## Tmc7, Transmembrane channel-like protein 7, Mus musculus

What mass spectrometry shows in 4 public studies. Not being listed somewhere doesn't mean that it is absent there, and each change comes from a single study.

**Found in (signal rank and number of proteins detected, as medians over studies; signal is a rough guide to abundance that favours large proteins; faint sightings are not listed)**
dorsal root ganglion — no. 500 of 8800 (2 studies, 170 to 820)
sciatic nerve — no. 610 of 6800 (2 studies, 200 to 1000)

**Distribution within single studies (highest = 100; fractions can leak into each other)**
dorsal spinal cord 100, sciatic nerve 73, dorsal root ganglion 15

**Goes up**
back skin of adult mice | cligosiban vs vehicle gel, both with imiquimod | 1.5-fold (n=6)

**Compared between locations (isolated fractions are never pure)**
Mus musculus | dorsal spinal cord vs dorsal root ganglia | 6-fold higher (n=6)